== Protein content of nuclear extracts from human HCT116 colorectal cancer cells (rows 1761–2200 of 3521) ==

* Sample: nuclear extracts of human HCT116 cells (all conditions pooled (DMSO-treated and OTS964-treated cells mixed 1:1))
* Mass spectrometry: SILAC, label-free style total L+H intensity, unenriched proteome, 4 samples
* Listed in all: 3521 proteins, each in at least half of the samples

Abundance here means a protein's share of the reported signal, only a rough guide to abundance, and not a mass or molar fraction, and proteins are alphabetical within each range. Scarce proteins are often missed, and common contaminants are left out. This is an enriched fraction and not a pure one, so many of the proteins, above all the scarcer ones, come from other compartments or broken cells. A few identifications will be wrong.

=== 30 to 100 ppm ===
Gene name	Description	Usual location
AK1	Adenylate kinase isoenzyme 1	cytoplasm
AK3	GTP:AMP phosphotransferase AK3, mitochondrial	mitochondrion
AKAP8	A-kinase anchor protein 8	nucleus and nucleolus
AKAP9	A-kinase anchor protein 9	Golgi and cytoplasm
ALMS1	Centrosome-associated protein ALMS1	cytoplasm and cytoskeleton
ARL1	ADP-ribosylation factor-like protein 1	Golgi and membrane
CCDC124	Coiled-coil domain-containing protein 124	cytoplasm and cytoskeleton
CDC27	Cell division cycle protein 27 homolog	nucleus and cytoplasm
CKMT1A	Creatine kinase U-type, mitochondrial	mitochondrion
CNOT1	CCR4-NOT transcription complex subunit 1	cytoplasm and p-body
CPNE1	Copine-1	nucleus and cytoplasm
CPSF4	Cleavage and polyadenylation specificity factor subunit 4	nucleus
CTNNA2	Catenin alpha-2	cell membrane and cytoplasm
CTSB	Cathepsin B	lysosome and melanosome
CWF19L1	CWF19-like protein 1	
CYFIP1	Cytoplasmic FMR1-interacting protein 1	cytoplasm and perinuclear region
DDRGK1	DDRGK domain-containing protein 1	endoplasmic reticulum
DNAJC7	DnaJ homolog subfamily C member 7	cytoplasm and nucleus
DNPEP	Aspartyl aminopeptidase	cytoplasm
DYNC1I2	Cytoplasmic dynein 1 intermediate chain 2	cytoplasm and cytoskeleton
ECT2L	Epithelial cell-transforming sequence 2 oncogene-like	
EIF2AK2	Interferon-induced, double-stranded RNA-activated protein kinase	cytoplasm and nucleus
EIF3J	Eukaryotic translation initiation factor 3 subunit J	cytoplasm
ERAL1	GTPase Era, mitochondrial	mitochondrion
FAR1	Fatty acyl-CoA reductase 1	peroxisome
GEMIN4	Gem-associated protein 4	cytoplasm and nucleus
HIVEP1	Zinc finger protein 40	nucleus and cytoplasm
HSBP1	Heat shock factor-binding protein 1	nucleus
IMPA1	Inositol monophosphatase 1	cytoplasm
KDM3B	Lysine-specific demethylase 3B	nucleus
LARP1	La-related protein 1	cytoplasm and cytoplasmic granule
LEMD3	Inner nuclear membrane protein Man1	nucleus
LYPLA1	Acyl-protein thioesterase 1	cytoplasm and cell membrane
MFAP1	Microfibrillar-associated protein 1	nucleus
MRPL17	Large ribosomal subunit protein bL17m	mitochondrion
MYG1	MYG1 exonuclease	nucleus and nucleoplasm
NAXE	NAD(P)H-hydrate epimerase	mitochondrion and secreted
NCKAP1	Nck-associated protein 1	cell membrane and cell projection
NDUFB11	NADH dehydrogenase [ubiquinone] 1 beta subcomplex subunit 11, mitochondrial	mitochondrion
NEDD8	Ubiquitin-like protein NEDD8	nucleus
NELFCD	Negative elongation factor C/D	nucleus
OXA1L	Mitochondrial inner membrane protein OXA1L	mitochondrion
PKP3	Plakophilin-3	nucleus and cell junction
PLEKHA3	Pleckstrin homology domain-containing family A member 3	Golgi
POLR2L	DNA-directed RNA polymerases I, II, and III subunit RPABC5	nucleus and nucleolus
PQBP1	Polyglutamine-binding protein 1	nucleus and cytoplasmic granule
RBM22	Pre-mRNA-splicing factor RBM22	nucleus and cytoplasm
RIOX2	Ribosomal oxygenase 2	nucleus and nucleolus
RNF20	E3 ubiquitin-protein ligase BRE1A	nucleus
RNMT	mRNA cap guanine-N(7) methyltransferase	nucleus
RPRD1A	Regulation of nuclear pre-mRNA domain-containing protein 1A	nucleus
SACM1L	Phosphatidylinositol-3-phosphatase SAC1	endoplasmic reticulum and Golgi
SCAMP1	Secretory carrier-associated membrane protein 1	Golgi and recycling endosome membrane
SCP2	Sterol carrier protein 2	peroxisome and cytoplasm
SLC39A14	Metal cation symporter ZIP14	cell membrane and apical cell membrane
SRPK1	SRSF protein kinase 1	cytoplasm and nucleus
SYPL1	Synaptophysin-like protein 1	cytoplasmic vesicle membrane and melanosome
TFB1M	Dimethyladenosine transferase 1, mitochondrial	mitochondrion
TIA1	Cytotoxic granule associated RNA binding protein TIA1	nucleus and cytoplasm
TST	Thiosulfate sulfurtransferase	mitochondrion
XPO5	Exportin-5	nucleus and cytoplasm

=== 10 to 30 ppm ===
Symbol	Protein	Usual location
ABCC1	Multidrug resistance-associated protein 1	cell membrane and basolateral cell membrane
ABCF2	ATP-binding cassette sub-family F member 2	
ABHD14B	Putative protein-lysine deacylase ABHD14B	cytoplasm and nucleus
ABRACL	Costars family protein ABRACL	
ACO1	Cytoplasmic aconitate hydratase	cytoplasm and cytosol
ACOT13	Acyl-coenzyme A thioesterase 13	cytoplasm and cytosol
ACOX1	Peroxisomal acyl-coenzyme A oxidase 1	peroxisome
ACSF3	Malonate--CoA ligase ACSF3, mitochondrial	mitochondrion
ADAM9	Disintegrin and metalloproteinase domain-containing protein 9	cell membrane and secreted
ADGRE5	Adhesion G protein-coupled receptor E5	cell membrane and secreted
ADPGK	ADP-dependent glucokinase	secreted
AGFG1	Arf-GAP domain and FG repeat-containing protein 1	nucleus and cytoplasmic vesicle
AGPAT5	1-acyl-sn-glycerol-3-phosphate acyltransferase epsilon	endoplasmic reticulum and nucleus
AIFM2	Ferroptosis suppressor protein 1	lipid droplet and cell membrane
AIP	AH receptor-interacting protein	cytoplasm
AKR7A2	Aflatoxin B1 aldehyde reductase member 2	mitochondrion and Golgi
ANAPC7	Anaphase-promoting complex subunit 7	cytoplasm and cytoskeleton
AP1M2	AP-1 complex subunit mu-2	Golgi and cytoplasmic vesicle
AP2A2	AP-2 complex subunit alpha-2	cell membrane and membrane
AP2S1	AP-2 complex subunit sigma	cell membrane and membrane
AP3M1	AP-3 complex subunit mu-1	Golgi and cytoplasmic vesicle membrane
APOBEC3C	DNA dC->dU-editing enzyme APOBEC-3C	nucleus and cytoplasm
ARF5	ADP-ribosylation factor 5	Golgi and cytoplasm
ARGLU1	Arginine and glutamate-rich protein 1	nucleus and chromosome
ARL3	ADP-ribosylation factor-like protein 3	Golgi and cytoplasm
ARL6IP5	PRA1 family protein 3	endoplasmic reticulum and cell membrane
ARMC10	Armadillo repeat-containing protein 10	endoplasmic reticulum and mitochondrion
ARPC1A	Actin-related protein 2/3 complex subunit 1A	cytoplasm and cytoskeleton
ARPC5L	Actin-related protein 2/3 complex subunit 5-like protein	cytoplasm and cytoskeleton
ATP5MK	ATP synthase F(0) complex subunit k, mitochondrial	mitochondrion
ATP6V0A1	V-type proton ATPase 116 kDa subunit a 1	cytoplasmic vesicle and clathrin-coated vesicle membrane
ATP6V1C1	V-type proton ATPase subunit C 1	cytoplasmic vesicle and secretory vesicle
ATP6V1E1	V-type proton ATPase subunit E 1	apical cell membrane and cytoplasmic vesicle
ATXN10	Ataxin-10	cytoplasm and perinuclear region
AUP1	Lipid droplet-regulating VLDL assembly factor AUP1	endoplasmic reticulum and lipid droplet
BCAT2	Branched-chain-amino-acid aminotransferase, mitochondrial	mitochondrion
BLMH	Bleomycin hydrolase	cytoplasm and cytoplasmic granule
BRI3BP	BRI3-binding protein	mitochondrion
CALD1	Caldesmon	cytoplasm and cytoskeleton
CAMK2D	Calcium/calmodulin-dependent protein kinase type II subunit delta	cell membrane and sarcolemma
CAMK2G	Calcium/calmodulin-dependent protein kinase type II subunit gamma	sarcoplasmic reticulum membrane
CAPZA2	F-actin-capping protein subunit alpha-2	
CARHSP1	Calcium-regulated heat-stable protein 1	cytoplasm and p-body
CAST	Calpastatin	
CAT	Catalase	peroxisome
CAV2	Caveolin-2	nucleus and cytoplasm
CCDC51	Mitochondrial potassium channel	mitochondrion
CCNT1	Cyclin-T1	nucleus
CD2AP	CD2-associated protein	cytoplasm and cytoskeleton
CD2BP2	CD2 antigen cytoplasmic tail-binding protein 2	cytoplasm and nucleus
CD63	CD63 antigen	cell membrane and lysosome
CDC40	Pre-mRNA-processing factor 17	nucleus
CEP152	Centrosomal protein of 152 kDa	cytoplasm and cytoskeleton
CFAP20	Cilia- and flagella-associated protein 20	nucleus and cytoplasm
CHCHD4	Mitochondrial intermembrane space import and assembly protein 40	mitochondrion
CHMP1A	Charged multivesicular body protein 1a	cytoplasm and endosome membrane
CHP1	Calcineurin B homologous protein 1	nucleus and cytoplasm
CIAO2B	Cytosolic iron-sulfur assembly component 2B	nucleus and cytoplasm
CLINT1	Clathrin interactor 1	cytoplasm and perinuclear region
CLPTM1L	Lipid scramblase CLPTM1L	endoplasmic reticulum
CLTB	Clathrin light chain B	cytoplasmic vesicle membrane and membrane
CMAS	N-acylneuraminate cytidylyltransferase	nucleus
CMBL	Carboxymethylenebutenolidase homolog	cytoplasm and cytosol
CMC2	COX assembly mitochondrial protein 2 homolog	mitochondrion
COIL	Coilin	nucleus and cajal body
COLGALT1	Procollagen galactosyltransferase 1	endoplasmic reticulum
COQ9	Ubiquinone biosynthesis protein COQ9, mitochondrial	mitochondrion
CRKL	Crk-like protein	
CRNKL1	Crooked neck-like protein 1	nucleus
CSRP1	Cysteine and glycine-rich protein 1	nucleus
CUTA	Protein CutA	
CWC15	Spliceosome-associated protein CWC15 homolog	nucleus
DARS2	Aspartate--tRNA ligase, mitochondrial	mitochondrion
DBT	Lipoamide acyltransferase component of branched-chain alpha-keto acid dehydrogenase complex, mitochondrial	mitochondrion
DCTPP1	dCTP pyrophosphatase 1	mitochondrion and nucleus
DDB2	DNA damage-binding protein 2	nucleus and chromosome
DDX10	Probable ATP-dependent RNA helicase DDX10	cytoplasm and nucleus
DDX20	Probable ATP-dependent RNA helicase DDX20	cytoplasm and nucleus
DDX50	ATP-dependent RNA helicase DDX50	nucleus and nucleolus
DDX51	ATP-dependent RNA helicase DDX51	nucleus and nucleolus
DENR	Density-regulated protein	cytoplasm
DERL1	Derlin-1	endoplasmic reticulum
DFFA	DNA fragmentation factor subunit alpha	cytoplasm
DHODH	Dihydroorotate dehydrogenase (quinone), mitochondrial	mitochondrion
DHX37	Probable ATP-dependent RNA helicase DHX37	nucleus and nucleolus
DHX38	Pre-mRNA-splicing factor ATP-dependent RNA helicase PRP16	nucleus
DLG1	Disks large homolog 1	cell membrane and basolateral cell membrane
DNAJC3	DnaJ homolog subfamily C member 3	endoplasmic reticulum
DPF2	Zinc finger protein ubi-d4	nucleus and cytoplasm
DPP3	Dipeptidyl peptidase 3	cytoplasm and cytosol
DRAP1	Dr1-associated corepressor	nucleus
DTYMK	Thymidylate kinase	
ECE1	Endothelin-converting enzyme 1	cell membrane
ECI2	Enoyl-CoA delta isomerase 2	mitochondrion and peroxisome
EED	Polycomb protein EED	nucleus and chromosome
EEF1E1	Eukaryotic translation elongation factor 1 epsilon-1	cytoplasm and cytosol
EHD2	EH domain-containing protein 2	cell membrane and membrane
EHMT2	Histone-lysine N-methyltransferase EHMT2	nucleus and chromosome
EIF1AX/EIF1AY	Eukaryotic translation initiation factor 1A, X-chromosomal	cytoplasm
EMC2	ER membrane protein complex subunit 2	endoplasmic reticulum
ENAH	Protein enabled homolog	cytoplasm and cytoskeleton
ENO2	Gamma-enolase	cytoplasm and cell membrane
ENOPH1	Enolase-phosphatase E1	cytoplasm and nucleus
ENY2	Transcription and mRNA export factor ENY2	nucleus and nucleoplasm
ERGIC1	Endoplasmic reticulum-Golgi intermediate compartment protein 1	endoplasmic reticulum and Golgi
EXOSC8	Exosome complex component RRP43	cytoplasm and nucleus
FANCI	Fanconi anemia group I protein	nucleus and cytoplasm
FBXL12	F-box/LRR-repeat protein 12	
FHOD1	FH1/FH2 domain-containing protein 1	cytoplasm and cytoskeleton
GAA	Lysosomal alpha-glucosidase	lysosome
GADD45GIP1	Large ribosomal subunit protein mL64	mitochondrion and nucleus
GALE	UDP-glucose 4-epimerase	
GAMT	Guanidinoacetate N-methyltransferase	
GATAD2A	Transcriptional repressor p66-alpha	nucleus and chromosome
GCAT	2-amino-3-ketobutyrate coenzyme A ligase, mitochondrial	mitochondrion and nucleus
GDA	Guanine deaminase	
GFUS	GDP-L-fucose synthase	
GLCCI1	Glucocorticoid-induced transcript 1 protein	
GLRX3	Glutaredoxin-3	cytoplasm and cytosol
GLRX5	Glutaredoxin-related protein 5, mitochondrial	mitochondrion
GNA13	Guanine nucleotide-binding protein subunit alpha-13	cell membrane and melanosome
GNAS	Guanine nucleotide-binding protein G(s) subunit alpha isoforms XLas	cell membrane and apical cell membrane
GNPDA1	Glucosamine-6-phosphate deaminase 1	cytoplasm
GOLM1	Golgi membrane protein 1	Golgi
GPKOW	G-patch domain and KOW motifs-containing protein	nucleus
GPRC5A	Retinoic acid-induced protein 3	cell membrane and cytoplasmic vesicle membrane
GPX8	Probable glutathione peroxidase 8	membrane
GSS	Glutathione synthetase	
GTF3C2	General transcription factor 3C polypeptide 2	nucleus
GTF3C3	General transcription factor 3C polypeptide 3	nucleus
GTPBP10	GTP-binding protein 10	nucleus and nucleolus
GTSF1	Gametocyte-specific factor 1	cytoplasm
HARS2	Histidine--tRNA ligase, mitochondrial	mitochondrion
HEXB	Beta-hexosaminidase subunit beta	lysosome and cytoplasmic vesicle
HINT2	Adenosine 5'-monophosphoramidase HINT2	mitochondrion
HLA-B	HLA class I histocompatibility antigen, B alpha chain	cell membrane and endoplasmic reticulum
HMGCS1	Hydroxymethylglutaryl-CoA synthase, cytoplasmic	cytoplasm
HSDL1	Inactive hydroxysteroid dehydrogenase-like protein 1	mitochondrion
HSDL2	Hydroxysteroid dehydrogenase-like protein 2	peroxisome and mitochondrion
HSPA4L	Heat shock 70 kDa protein 4L	cytoplasm and nucleus
HUWE1	E3 ubiquitin-protein ligase HUWE1	cytoplasm and nucleus
IL18	Interleukin-18	cytoplasm and cytosol
INTS1	Integrator complex subunit 1	nucleus
INTS14	Integrator complex subunit 14	nucleus
INTS4	Integrator complex subunit 4	nucleus and cytoplasm
IPO4	Importin-4	cytoplasm and nucleus
IPO9	Importin-9	cytoplasm and nucleus
ISG15	Ubiquitin-like protein ISG15	cytoplasm and secreted
ISOC1	Isochorismatase domain-containing protein 1	
IST1	IST1 homolog	cytoplasmic vesicle and cytoplasm
IVD	Isovaleryl-CoA dehydrogenase, mitochondrial	mitochondrion
IWS1	Protein IWS1 homolog	nucleus
JPT2	Jupiter microtubule associated homolog 2	cytoplasm and nucleus
KGD4	Alpha-ketoglutarate dehydrogenase component 4	mitochondrion
KIAA2013	Uncharacterized protein KIAA2013	membrane
KIF4A	Chromosome-associated kinesin KIF4A	nucleus and cytoplasm
LAMP2	Lysosome-associated membrane glycoprotein 2	lysosome and endosome membrane
LAMTOR3	Ragulator complex protein LAMTOR3	late endosome membrane
LAMTOR5	Ragulator complex protein LAMTOR5	lysosome and cytoplasm
LARP7	La-related protein 7	nucleus and nucleoplasm
LARS2	Leucine--tRNA ligase, mitochondrial	mitochondrion
LAS1L	Ribosomal biogenesis protein LAS1L	nucleus and nucleolus
LEO1	RNA polymerase-associated protein LEO1	nucleus
LIG3	DNA ligase 3	mitochondrion and nucleus
LIN7C	Protein lin-7 homolog C	cell membrane and basolateral cell membrane
LRPAP1	Alpha-2-macroglobulin receptor-associated protein	rough endoplasmic reticulum lumen and endoplasmic reticulum
LSG1	Large subunit GTPase 1 homolog	cytoplasm and endoplasmic reticulum
LSM7	U6 snRNA-associated Sm-like protein LSm7	nucleus
LSR	Lipolysis-stimulated lipoprotein receptor	cell membrane and cell junction
LYPLA2	Acyl-protein thioesterase 2	cytoplasm
LYRM7	Complex III assembly factor LYRM7	mitochondrion
MAGT1	Dolichyl-diphosphooligosaccharide--protein glycosyltransferase subunit MAGT1	cell membrane and endoplasmic reticulum
MAIP1	m-AAA protease-interacting protein 1, mitochondrial	mitochondrion
MAOB	Amine oxidase [flavin-containing] B	mitochondrion
MCU	Calcium uniporter protein, mitochondrial	mitochondrion
MESD	LRP chaperone MESD	endoplasmic reticulum
MFF	Mitochondrial fission factor	mitochondrion and peroxisome
MGME1	Mitochondrial genome maintenance exonuclease 1	mitochondrion
MIPEP	Mitochondrial intermediate peptidase	mitochondrion
MMGT1	ER membrane protein complex subunit 5	endoplasmic reticulum and Golgi
MRPL16	Large ribosomal subunit protein uL16m	mitochondrion
MRPL2	Large ribosomal subunit protein uL2m	mitochondrion
MRPL22	Large ribosomal subunit protein uL22m	mitochondrion
MRPL23	Large ribosomal subunit protein uL23m	mitochondrion
MRPL32	Large ribosomal subunit protein bL32m	mitochondrion
MRPL41	Large ribosomal subunit protein mL41	mitochondrion
MRPL42	Large ribosomal subunit protein mL42	mitochondrion
MRPL43	Large ribosomal subunit protein mL43	mitochondrion
MRPL55	Large ribosomal subunit protein mL55	mitochondrion
MRPL58	Large ribosomal subunit protein mL62	mitochondrion
MRPS11	Small ribosomal subunit protein uS11m	mitochondrion
MRPS12	Small ribosomal subunit protein uS12m	mitochondrion
MRPS14	Small ribosomal subunit protein uS14m	mitochondrion
MRPS6	Small ribosomal subunit protein bS6m	mitochondrion
MSI2	RNA-binding protein Musashi homolog 2	cytoplasm
MTCH1	Mitochondrial carrier homolog 1	mitochondrion
MTERF3	Transcription termination factor 3, mitochondrial	mitochondrion
MVD	Diphosphomevalonate decarboxylase	cytoplasm
MYCBP	c-Myc-binding protein	cytoplasm and nucleus
MYO1D	Unconventional myosin-Id	cytoplasm and perikaryon
MYO5C	Unconventional myosin-Vc	
NAPA	Alpha-soluble NSF attachment protein	cell membrane
NCAPD2	Condensin complex subunit 1	nucleus and cytoplasm
NDC1	Nucleoporin NDC1	nucleus and nuclear pore complex
NDUFA6	NADH dehydrogenase [ubiquinone] 1 alpha subcomplex subunit 6	mitochondrion
NDUFAF2	NADH dehydrogenase [ubiquinone] 1 alpha subcomplex assembly factor 2	mitochondrion
NDUFAF4	NADH dehydrogenase [ubiquinone] 1 alpha subcomplex assembly factor 4	mitochondrion and membrane
NDUFB1	NADH dehydrogenase [ubiquinone] 1 beta subcomplex subunit 1	mitochondrion
NDUFB8	NADH dehydrogenase [ubiquinone] 1 beta subcomplex subunit 8, mitochondrial	mitochondrion
NFIC	Nuclear factor 1 C-type	nucleus
NFKB2	Nuclear factor NF-kappa-B p100 subunit	nucleus and cytoplasm
NFS1	Cysteine desulfurase	mitochondrion and cytoplasm
NFXL1	NF-X1-type zinc finger protein NFXL1	membrane
NGDN	Neuroguidin	nucleus and nucleolus
NIBAN2	Protein Niban 2	cytoplasm and cytosol
NMD3	60S ribosomal export protein NMD3	cytoplasm and nucleus
NME3	Nucleoside diphosphate kinase 3	mitochondrion and cytoplasm
NOL9	Polynucleotide 5'-hydroxyl-kinase NOL9	nucleus and nucleolus
NPHP4/C14orf93/C2CD4B/…	Nephrocystin-4	cytoplasm and cytoskeleton
NR2F1	COUP transcription factor 1	nucleus
NUCKS1	Nuclear ubiquitous casein and cyclin-dependent kinase substrate 1	nucleus and chromosome
NUDT19	Acyl-coenzyme A diphosphatase NUDT19	peroxisome
ORC2	Origin recognition complex subunit 2	nucleus
ORC3	Origin recognition complex subunit 3	nucleus and chromosome
OSBP	Oxysterol-binding protein 1	cytoplasm and cytosol
PACSIN2	Protein kinase C and casein kinase substrate in neurons protein 2	cytoplasm and cytoskeleton
PAIP1	Polyadenylate-binding protein-interacting protein 1	cytoplasm
PDCD10	Programmed cell death protein 10	cytoplasm and Golgi
PDHX	Pyruvate dehydrogenase protein X component, mitochondrial	mitochondrion
PDIA5	Protein disulfide-isomerase A5	endoplasmic reticulum
PDLIM1	PDZ and LIM domain protein 1	cytoplasm and cytoskeleton
PDPR	Pyruvate dehydrogenase phosphatase regulatory subunit, mitochondrial	mitochondrion
PDS5B	Sister chromatid cohesion protein PDS5 homolog B	nucleus
PGLS	6-phosphogluconolactonase	cytoplasm
PGM1	Phosphoglucomutase-1	cytoplasm
PHC2	Polyhomeotic-like protein 2	nucleus
PICALM	Phosphatidylinositol-binding clathrin assembly protein	cell membrane and membrane
PIGS	GPI-anchor transamidase component PIGS	endoplasmic reticulum
PIK3C3	Phosphatidylinositol 3-kinase catalytic subunit type 3	midbody and late endosome
PIN1	Peptidyl-prolyl cis-trans isomerase NIMA-interacting 1	nucleus and cytoplasm
PIN4	Peptidyl-prolyl cis-trans isomerase NIMA-interacting 4	nucleus and nucleolus
PKP2	Plakophilin-2	nucleus and cell junction
PLD3	5'-3' exonuclease PLD3	endoplasmic reticulum and lysosome
PLOD1	Procollagen-lysine,2-oxoglutarate 5-dioxygenase 1	rough endoplasmic reticulum membrane
PLS1	Plastin-1	cytoplasm and cell projection
PLXNB2	Plexin-B2	cell membrane
POGZ	Pogo transposable element with ZNF domain	nucleus and chromosome
POLR1B	DNA-directed RNA polymerase I subunit RPA2	nucleus and nucleolus
POLR1D	DNA-directed RNA polymerases I and III subunit RPAC2	nucleus and nucleolus
POLR2C	DNA-directed RNA polymerase II subunit RPB3	nucleus
POMP	Proteasome maturation protein	cytoplasm and cytosol
PON2	Serum paraoxonase/arylesterase 2	membrane
PPFIA1	Liprin-alpha-1	cytoplasm and cell cortex
PPFIBP1	Liprin-beta-1	cytoplasm and cell cortex
PPL	Periplakin	cell junction and desmosome
PPME1	Protein phosphatase methylesterase 1	
PPP2R5D	Serine/threonine-protein phosphatase 2A 56 kDa regulatory subunit delta isoform	cytoplasm and nucleus
PPP4C	Serine/threonine-protein phosphatase 4 catalytic subunit	cytoplasm and nucleus
PPP4R2	Serine/threonine-protein phosphatase 4 regulatory subunit 2	cytoplasm and cytoskeleton
PPP4R3A	Serine/threonine-protein phosphatase 4 regulatory subunit 3A	cytoplasm and cytoskeleton
PPP6C	Serine/threonine-protein phosphatase 6 catalytic subunit	mitochondrion and cytoplasm
PREB	Guanine nucleotide-exchange factor SEC12	endoplasmic reticulum and nucleus
PRKRA	Interferon-inducible double-stranded RNA-dependent protein kinase activator A	cytoplasm and perinuclear region
PROCR	Endothelial protein C receptor	membrane
PRORP	Mitochondrial ribonuclease P catalytic subunit	mitochondrion
PRPF38B	Pre-mRNA-splicing factor 38B	nucleus
PRRC2C	Protein PRRC2C	cytoplasm and stress granule
PSMG1	Proteasome assembly chaperone 1	cytoplasm and endoplasmic reticulum
PWP1	Periodic tryptophan protein 1 homolog	nucleus and nucleolus
QSOX2	Sulfhydryl oxidase 2	membrane and secreted
RAB13	Ras-related protein Rab-13	cell membrane and cytoplasmic vesicle membrane
RAB35	Ras-related protein Rab-35	cell membrane and membrane
RAB3D	Ras-related protein Rab-3D	cell membrane
RAC2	Ras-related C3 botulinum toxin substrate 2	cytoplasm
RANBP3	Ran-binding protein 3	cytoplasm and nucleus
RAP2B/RAP2A	Ras-related protein Rap-2b	recycling endosome membrane
RBM15	RNA-binding protein 15	nucleus and nucleoplasm
RBM34	RNA-binding protein 34	nucleus and nucleolus
RBX1	E3 ubiquitin-protein ligase RBX1	cytoplasm and nucleus
RCOR1	REST corepressor 1	nucleus
RDX	Radixin	cell membrane and cytoplasm
RETSAT	All-trans-retinol 13,14-reductase	endoplasmic reticulum
RING1	E3 ubiquitin-protein ligase RING1	nucleus
RMDN1	Regulator of microtubule dynamics protein 1	cytoplasm and cytoskeleton
RNF2	E3 ubiquitin-protein ligase RING2	nucleus and cytoplasm
RNPEP	Aminopeptidase B	secreted
RPRD2	Regulation of nuclear pre-mRNA domain-containing protein 2	
RRP15	RRP15-like protein	
SAMHD1	Deoxynucleoside triphosphate triphosphohydrolase SAMHD1	nucleus and chromosome
SAP30BP	SAP30-binding protein	nucleus
SAR1A	Small COPII coat GTPase SAR1A	endoplasmic reticulum and Golgi
SCARB1	Scavenger receptor class B member 1	cell membrane and membrane
SCARB2	Lysosome membrane protein 2	lysosome
SDF2L1	Stromal cell-derived factor 2-like protein 1	endoplasmic reticulum
SDHC	Succinate dehydrogenase cytochrome b560 subunit, mitochondrial	mitochondrion
SEC23A	Protein transport protein Sec23A	cytoplasmic vesicle and copii-coated vesicle membrane
SEC24C	Protein transport protein Sec24C	cytoplasmic vesicle and copii-coated vesicle membrane
SEC63	Translocation protein SEC63 homolog	endoplasmic reticulum
SEL1L	Protein sel-1 homolog 1	endoplasmic reticulum
SELENOI	Ethanolaminephosphotransferase 1	endoplasmic reticulum
SEPTIN10	Septin-10	cytoplasm and cytoskeleton
SERPINB5	Serpin B5	secreted and extracellular space
SERPINB6	Serpin B6	cytoplasm
SERPINB9	Serpin B9	cytoplasm
SHMT1	Serine hydroxymethyltransferase, cytosolic	cytoplasm
SLC25A4	ADP/ATP translocase 1	mitochondrion and membrane
SLC4A1AP	Kanadaptin	nucleus and cytoplasm
SMARCAD1	SWI/SNF-related matrix-associated actin-dependent regulator of chromatin subfamily A containing DEAD/H box 1	nucleus and chromosome
SMN1	Survival motor neuron protein	nucleus and gem
SNX9	Sorting nexin-9	cytoplasmic vesicle membrane and cell membrane
SPATS2L	SPATS2-like protein	cytoplasm and nucleus
SPCS1	Signal peptidase complex subunit 1	endoplasmic reticulum
SPINT1	Kunitz-type protease inhibitor 1	secreted and cytoplasm
SPINT2	Kunitz-type protease inhibitor 2	cell membrane and cytoplasm
SPOUT1	28S rRNA (uridine-N(3))-methyltransferase	cytoplasm and cytoskeleton
SPTLC1	Serine palmitoyltransferase 1	endoplasmic reticulum
SRC	Proto-oncogene tyrosine-protein kinase Src	cell membrane and mitochondrion
STK11IP	Serine/threonine-protein kinase 11-interacting protein	cytoplasm
STK24	Serine/threonine-protein kinase 24	cytoplasm and nucleus
STXBP2	Syntaxin-binding protein 2	
SUGP2	SURP and G-patch domain-containing protein 2	nucleus
SUN2	SUN domain-containing protein 2	nucleus and endosome membrane
SYNGR2	Synaptogyrin-2	cytoplasmic vesicle membrane and cytoplasmic vesicle
TANK	TRAF family member-associated NF-kappa-B activator	cytoplasm
TEAD1	Transcriptional enhancer factor TEF-1	nucleus
TFB2M	Dimethyladenosine transferase 2, mitochondrial	mitochondrion
THOC3	THO complex subunit 3	nucleus
THOC6	THO complex subunit 6	nucleus
TIMM13	Mitochondrial import inner membrane translocase subunit Tim13	mitochondrion
TIMM9	Mitochondrial import inner membrane translocase subunit Tim9	mitochondrion
TK1	Thymidine kinase, cytosolic	cytoplasm
TKFC	Triokinase/FMN cyclase	
TMED4	Transmembrane emp24 domain-containing protein 4	endoplasmic reticulum
TMED5	Transmembrane emp24 domain-containing protein 5	endoplasmic reticulum and Golgi
TMEM109	Voltage-gated monoatomic cation channel TMEM109	nucleus and endoplasmic reticulum
TMEM201	Transmembrane protein 201	nucleus and cytoplasm
TMEM205	Transmembrane protein 205	membrane
TMEM41B	Transmembrane protein 41B	endoplasmic reticulum and endomembrane system
TMX2	Thioredoxin-related transmembrane protein 2	endoplasmic reticulum and mitochondrion
TOMM34	Mitochondrial import receptor subunit TOM34	cytoplasm and mitochondrion
TOMM6	Mitochondrial import receptor subunit TOM6 homolog	mitochondrion
TOMM7	Mitochondrial import receptor subunit TOM7 homolog	mitochondrion
TOR1AIP2	Torsin-1A-interacting protein 2	endoplasmic reticulum and nucleus
TPX2	Targeting protein for Xklp2	nucleus and cytoplasm
TRIM33	E3 ubiquitin-protein ligase TRIM33	nucleus
TSNAX	Translin-associated protein X	cytoplasm and perinuclear region
TSPO	Translocator protein	mitochondrion
TUBA4A	Tubulin alpha-4A chain	cytoplasm and cytoskeleton
TUBB2B	Tubulin beta-2B chain	cytoplasm and cytoskeleton
TWF1	Twinfilin-1	cytoplasm and cytoskeleton
TXN2	Thioredoxin, mitochondrial	mitochondrion
TXNL4A	Thioredoxin-like protein 4A	nucleus
UBA3	NEDD8-activating enzyme E1 catalytic subunit	
UBE2G2	Ubiquitin-conjugating enzyme E2 G2	endoplasmic reticulum and lipid droplet
UBE2O	(E3-independent) E2 ubiquitin-conjugating enzyme	cytoplasm and nucleus
UBE2S	Ubiquitin-conjugating enzyme E2 S	
UBLCP1	Ubiquitin-like domain-containing CTD phosphatase 1	nucleus
UBR5	E3 ubiquitin-protein ligase UBR5	nucleus and cytoplasm
UNG	Uracil-DNA glycosylase	mitochondrion and nucleus
UQCR10	Cytochrome b-c1 complex subunit 9	mitochondrion
URB2	Unhealthy ribosome biogenesis protein 2 homolog	nucleus and nucleolus
UROD	Uroporphyrinogen decarboxylase	cytoplasm and cytosol
VMP1	Vacuole membrane protein 1	endoplasmic reticulum and cell membrane
VPS36	Vacuolar protein-sorting-associated protein 36	cytoplasm and endosome
VPS4A	Vacuolar protein sorting-associated protein 4A	late endosome membrane and midbody
VTA1	Vacuolar protein sorting-associated protein VTA1 homolog	cytoplasm and endosome membrane
WAC	WW domain-containing adapter protein with coiled-coil	nucleus
WAPL	Wings apart-like protein homolog	nucleus and chromosome
WDHD1	WD repeat and HMG-box DNA-binding protein 1	nucleus and nucleoplasm
WDR26	WD repeat-containing protein 26	cytoplasm and nucleus
WDR33	pre-mRNA 3' end processing protein WDR33	nucleus
WDR55	WD repeat-containing protein 55	nucleus and nucleolus
WTAP	Pre-mRNA-splicing regulator WTAP	nucleus and nucleoplasm
XAB2	Pre-mRNA-splicing factor SYF1	nucleus
YES1	Tyrosine-protein kinase Yes	cell membrane and cytoplasm
YKT6	Synaptobrevin homolog YKT6	cytoplasm and cytosol
ZC3H18	Zinc finger CCCH domain-containing protein 18	nucleus
ZNF280C	Zinc finger protein 280C	nucleus
ZNF512	Zinc finger protein 512	nucleus